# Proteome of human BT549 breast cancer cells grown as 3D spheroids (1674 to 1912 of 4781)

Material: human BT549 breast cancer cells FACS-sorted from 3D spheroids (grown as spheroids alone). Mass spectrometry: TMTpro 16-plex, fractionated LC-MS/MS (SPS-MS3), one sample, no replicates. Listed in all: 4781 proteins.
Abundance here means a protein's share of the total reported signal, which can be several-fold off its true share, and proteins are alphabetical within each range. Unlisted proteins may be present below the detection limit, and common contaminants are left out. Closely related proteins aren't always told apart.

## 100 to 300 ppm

| Gene name | Protein name |
| --- | --- |
| AASDHPPT | L-aminoadipate-semialdehyde dehydrogenase-phosphopantetheinyl transferase |
| ABHD11 | sn-1-specific diacylglycerol lipase ABHD11 |
| ABHD14B | Putative protein-lysine deacylase ABHD14B |
| ACADS | Short-chain specific acyl-CoA dehydrogenase, mitochondrial |
| ACOX1 | Peroxisomal acyl-coenzyme A oxidase 1 |
| AGFG1 | Arf-GAP domain and FG repeat-containing protein 1 |
| AHCYL1 | S-adenosylhomocysteine hydrolase-like protein 1 |
| AIP | AH receptor-interacting protein |
| ANK3 | Ankyrin-3 |
| APLP2 | Amyloid beta precursor like protein 2 |
| APMAP | Adipocyte plasma membrane-associated protein |
| APPL1 | DCC-interacting protein 13-alpha |
| ARHGAP35 | Rho GTPase-activating protein 35 |
| ASCC2 | Activating signal cointegrator 1 complex subunit 2 |
| ASH1L | Histone-lysine N-methyltransferase ASH1L |
| ASPH | Aspartyl/asparaginyl beta-hydroxylase |
| BROX | BRO1 domain-containing protein BROX |
| CA2 | Carbonic anhydrase 2 |
| CDK5RAP3 | CDK5 regulatory subunit-associated protein 3 |
| CGN | Cingulin |
| CKAP4 | Cytoskeleton-associated protein 4 |
| COG6 | Conserved oligomeric Golgi complex subunit 6 |
| CSK | Tyrosine-protein kinase CSK |
| CUL1 | Cullin-1 |
| DBI | Acyl-CoA-binding protein |
| DNMBP | Dynamin-binding protein |
| DPYD | Dihydropyrimidine dehydrogenase [NADP(+)] |
| EIF3K | Eukaryotic translation initiation factor 3 subunit K |
| ELP1 | Elongator complex protein 1 |
| ENO3 | Beta-enolase |
| EVPL | Envoplakin |
| EXOC4 | Exocyst complex component 4 |
| FAHD1 | Oxaloacetate tautomerase FAHD1, mitochondrial |
| FAM91A1 | Protein FAM91A1 |
| GMPPA | Mannose-1-phosphate guanylyltransferase regulatory subunit alpha |
| GOLPH3 | Golgi phosphoprotein 3 |
| GRWD1 | Glutamate-rich WD repeat-containing protein 1 |
| GSK3A | Glycogen synthase kinase-3 alpha |
| GYS1 | Glycogen [starch] synthase, muscle |
| H2AC18 | Histone H2A type 2-A |
| H3-7 | Histone H3-7 |
| HEBP2 | Heme-binding protein 2 |
| HGH1 | Protein HGH1 homolog |
| HIBCH | 3-hydroxyisobutyryl-CoA hydrolase, mitochondrial |
| HINT1 | Adenosine 5'-monophosphoramidase HINT1 |
| ITGB4 | Integrin beta-4 |
| IVD | Isovaleryl-CoA dehydrogenase, mitochondrial |
| JMJD6 | Bifunctional arginine demethylase and lysyl-hydroxylase JMJD6 |
| KCTD12 | BTB/POZ domain-containing protein KCTD12 |
| KIF11 | Kinesin-like protein KIF11 |
| LARP4 | La-related protein 4 |
| LARP4B | La-related protein 4B |
| LARS2 | Leucine--tRNA ligase, mitochondrial |
| LMAN1 | Protein ERGIC-53 |
| LMAN2 | Vesicular integral-membrane protein VIP36 |
| LRSAM1 | E3 ubiquitin-protein ligase LRSAM1 |
| LUZP1 | Leucine zipper protein 1 |
| MAN2B1 | Lysosomal alpha-mannosidase |
| MAP1LC3B2 | Microtubule-associated protein 1 light chain 3 beta 2 |
| MRPL39 | Large ribosomal subunit protein mL39 |
| MRPL45 | Large ribosomal subunit protein mL45 |
| MTHFD1L | Monofunctional C1-tetrahydrofolate synthase, mitochondrial |
| MUC1 | Mucin-1 |
| NAA25 | N-alpha-acetyltransferase 25, NatB auxiliary subunit |
| NAB2 | NGFI-A-binding protein 2 |
| NDUFS8 | NADH dehydrogenase [ubiquinone] iron-sulfur protein 8, mitochondrial |
| NEDD4 | E3 ubiquitin-protein ligase NEDD4 |
| NEU1 | Sialidase-1 |
| NFKB1 | Nuclear factor NF-kappa-B p105 subunit |
| NHLRC2 | NHL repeat-containing protein 2 |
| NIF3L1 | NIF3-like protein 1 |
| NIPSNAP1 | Protein NipSnap homolog 1 |
| NT5DC1 | 5'-nucleotidase domain-containing protein 1 |
| NUDT16 | U8 snoRNA-decapping enzyme |
| NUP160 | Nuclear pore complex protein Nup160 |
| NUP205 | Nuclear pore complex protein Nup205 |
| NUP50 | Nuclear pore complex protein Nup50 |
| OS9 | Protein OS-9 |
| OSBPL2 | Oxysterol-binding protein-related protein 2 |
| PACSIN3 | Protein kinase C and casein kinase substrate in neurons protein 3 |
| PAK1 | Serine/threonine-protein kinase PAK 1 |
| PALLD | Palladin |
| PAWR | PRKC apoptosis WT1 regulator protein |
| PDS5A | Sister chromatid cohesion protein PDS5 homolog A |
| PEPD | Xaa-Pro dipeptidase |
| PHPT1 | 14 kDa phosphohistidine phosphatase |
| POFUT1 | GDP-fucose protein O-fucosyltransferase 1 |
| POLDIP2 | Polymerase delta-interacting protein 2 |
| POR | NADPH--cytochrome P450 reductase |
| PPFIA1 | Liprin-alpha-1 |
| PPP1R8 | Nuclear inhibitor of protein phosphatase 1 |
| PTGES2 | Prostaglandin E synthase 2 |
| PURB | Transcriptional regulator protein Pur-beta |
| PUS1 | Pseudouridylate synthase 1 homolog |
| PWP1 | Periodic tryptophan protein 1 homolog |
| PYCR1 | Pyrroline-5-carboxylate reductase 1, mitochondrial |
| RABGEF1 | Rab5 GDP/GTP exchange factor |
| RALB | Ras-related protein Ral-B |
| REXO2 | Oligoribonuclease, mitochondrial |
| RNH1 | Ribonuclease inhibitor |
| ROCK1 | Rho-associated protein kinase 1 |
| RPS5 | Small ribosomal subunit protein uS7 |
| RPS6KB1 | Ribosomal protein S6 kinase beta-1 |
| RRAGC | Ras-related GTP-binding protein C |
| RUFY1 | RUN and FYVE domain-containing protein 1 |
| RWDD4 | RWD domain-containing protein 4 |
| SDF2 | Stromal cell-derived factor 2 |
| SDHB | Succinate dehydrogenase [ubiquinone] iron-sulfur subunit, mitochondrial |
| SH3BP4 | SH3 domain-binding protein 4 |
| SIN3A | Paired amphipathic helix protein Sin3a |
| SMARCA4 | SWI/SNF-related matrix-associated actin-dependent regulator of chromatin subfamily A member 4 |
| SPARC | SPARC |
| SRSF11 | Serine/arginine-rich splicing factor 11 |
| STAT6 | Signal transducer and activator of transcription 6 |
| STUB1 | E3 ubiquitin-protein ligase CHIP |
| SUCLG1 | Succinate--CoA ligase [ADP/GDP-forming] subunit alpha, mitochondrial |
| TACC1 | Transforming acidic coiled-coil-containing protein 1 |
| TATDN1 | Deoxyribonuclease TATDN1 |
| TBC1D2 | TBC1 domain family member 2A |
| TBC1D4 | TBC1 domain family member 4 |
| TBC1D9B | TBC1 domain family member 9B |
| TBL1XR1 | F-box-like/WD repeat-containing protein TBL1XR1 |
| TBL3 | Transducin beta-like protein 3 |
| TERF2IP | Telomeric repeat-binding factor 2-interacting protein 1 |
| THOC2 | THO complex subunit 2 |
| THYN1 | Thymocyte nuclear protein 1 |
| TIGD6 | Tigger transposable element-derived protein 6 |
| TLE1 | Transducin-like enhancer protein 1 |
| TM9SF4 | Transmembrane 9 superfamily member 4 |
| TOLLIP | Toll-interacting protein |
| TOR1B | Torsin-1B |
| TRAPPC4 | Trafficking protein particle complex subunit 4 |
| TRIP13 | Pachytene checkpoint protein 2 homolog |
| TSR1 | Pre-rRNA-processing protein TSR1 homolog |
| TUBA4A | Tubulin alpha-4A chain |
| TXNDC17 | Thioredoxin domain-containing protein 17 |
| TXNDC9 | Thioredoxin domain-containing protein 9 |
| UBA5 | Ubiquitin-like modifier-activating enzyme 5 |
| UBE2E3 | Ubiquitin-conjugating enzyme E2 E3 |
| UBE3A | Ubiquitin-protein ligase E3A |
| URI1 | Unconventional prefoldin RPB5 interactor 1 |
| UTP14A | U3 small nucleolar RNA-associated protein 14 homolog A |
| VPS13C | Intermembrane lipid transfer protein VPS13C |
| VPS45 | Vacuolar protein sorting-associated protein 45 |
| VPS4A | Vacuolar protein sorting-associated protein 4A |
| WDR26 | WD repeat-containing protein 26 |
| WDR44 | WD repeat-containing protein 44 |
| WDR45 | WD repeat domain phosphoinositide-interacting protein 4 |
| WNK1 | Serine/threonine-protein kinase WNK1 |
| XPO5 | Exportin-5 |
| ZMAT2 | Zinc finger matrin-type protein 2 |
| ZNF207 | BUB3-interacting and GLEBS motif-containing protein ZNF207 |
| ZNF622 | Cytoplasmic 60S subunit biogenesis factor ZNF622 |

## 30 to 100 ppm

| Gene | Name |
| --- | --- |
| ABHD10 | Palmitoyl-protein thioesterase ABHD10, mitochondrial |
| ABI1 | Abl interactor 1 |
| ABR | Active breakpoint cluster region-related protein |
| ACSF2 | Medium-chain acyl-CoA ligase ACSF2, mitochondrial |
| ADNP | Activity-dependent neuroprotector homeobox protein |
| AFDN | Afadin |
| AGL | Glycogen debranching enzyme |
| ANXA7 | Annexin A7 |
| AP2A2 | AP-2 complex subunit alpha-2 |
| ARF5 | ADP-ribosylation factor 5 |
| ARPIN | Arpin |
| ASAH1 | Acid ceramidase |
| ASMTL | Probable bifunctional dTTP/UTP pyrophosphatase/methyltransferase protein |
| BAG2 | BAG family molecular chaperone regulator 2 |
| BAZ1B | Tyrosine-protein kinase BAZ1B |
| C11orf68 | UPF0696 protein C11orf68 |
| CCNB1 | G2/mitotic-specific cyclin-B1 |
| COPG2 | Coatomer subunit gamma-2 |
| CSNK1A1 | Casein kinase I isoform alpha |
| DCAF7 | DDB1- and CUL4-associated factor 7 |
| DLGAP5 | Disks large-associated protein 5 |
| EHBP1L1 | EH domain-binding protein 1-like protein 1 |
| EMG1 | Ribosomal RNA small subunit methyltransferase NEP1 |
| EPS8L1 | Epidermal growth factor receptor kinase substrate 8-like protein 1 |
| FAM83H | Protein FAM83H |
| FLOT1 | Flotillin-1 |
| FTH1 | Ferritin heavy chain |
| GABARAP | Gamma-aminobutyric acid receptor-associated protein |
| GAK | Cyclin-G-associated kinase |
| GCC2 | GRIP and coiled-coil domain-containing protein 2 |
| GEMIN5 | Gem-associated protein 5 |
| GRPEL1 | GrpE protein homolog 1, mitochondrial |
| GSTZ1 | Maleylacetoacetate isomerase |
| GUSB | Beta-glucuronidase |
| HEXIM1 | Protein HEXIM1 |
| INPPL1 | Phosphatidylinositol 3,4,5-trisphosphate 5-phosphatase 2 |
| ITGA5 | Integrin alpha-5 |
| KANK2 | KN motif and ankyrin repeat domain-containing protein 2 |
| KIF1B | Kinesin-like protein KIF1B |
| KYNU | Kynureninase |
| LAPTM4A | Lysosomal-associated transmembrane protein 4A |
| LRRC59 | Leucine-rich repeat-containing protein 59 |
| LRRFIP2 | Leucine-rich repeat flightless-interacting protein 2 |
| MRPL38 | Large ribosomal subunit protein mL38 |
| MRPL4 | Large ribosomal subunit protein uL4m |
| MTDH | Protein LYRIC |
| MYO18A | Unconventional myosin-XVIIIa |
| NCK1 | SH2/SH3 adapter protein NCK1 |
| NCOR1 | Nuclear receptor corepressor 1 |
| NDC80 | Kinetochore protein NDC80 homolog |
| NMT2 | Glycylpeptide N-tetradecanoyltransferase 2 |
| NRBP1 | Nuclear receptor-binding protein |
| OSTF1 | Osteoclast-stimulating factor 1 |
| OXR1 | Oxidation resistance protein 1 |
| PCBP1 | Poly(rC)-binding protein 1 |
| PCYT2 | Ethanolamine-phosphate cytidylyltransferase |
| PIK3R2 | Phosphatidylinositol 3-kinase regulatory subunit beta |
| PLRG1 | Pleiotropic regulator 1 |
| PPP2R5C | Serine/threonine-protein phosphatase 2A 56 kDa regulatory subunit gamma isoform |
| PPP2R5E | Serine/threonine-protein phosphatase 2A 56 kDa regulatory subunit epsilon isoform |
| PRKRA | Interferon-inducible double-stranded RNA-dependent protein kinase activator A |
| RAB35 | Ras-related protein Rab-35 |
| RAB3D | Ras-related protein Rab-3D |
| RBM26 | RNA-binding protein 26 |
| RPRD1A | Regulation of nuclear pre-mRNA domain-containing protein 1A |
| RTCA | RNA 3'-terminal phosphate cyclase |
| RWDD1 | RWD domain-containing protein 1 |
| SCYL1 | N-terminal kinase-like protein |
| SEH1L | Nucleoporin SEH1 |
| SF3B6 | Splicing factor 3B subunit 6 |
| SMAP2 | Stromal membrane-associated protein 2 |
| SPDL1 | Protein Spindly |
| SRP19 | Signal recognition particle 19 kDa protein |
| SRSF2 | Serine/arginine-rich splicing factor 2 |
| STRN | Striatin |
| TES | Testin |
| TRIM21 | E3 ubiquitin-protein ligase TRIM21 |
| TRIO | Triple functional domain protein |
| TXNDC12 | Thioredoxin domain-containing protein 12 |
| USP39 | Ubiquitin carboxyl-terminal hydrolase 39 |
| VPS26B | Vacuolar protein sorting-associated protein 26B |
| WDHD1 | WD repeat and HMG-box DNA-binding protein 1 |
| WDR82 | WD repeat-containing protein 82 |
| XRCC4 | DNA repair protein XRCC4 |
| YKT6 | Synaptobrevin homolog YKT6 |
| ZNF598 | E3 ubiquitin-protein ligase ZNF598 |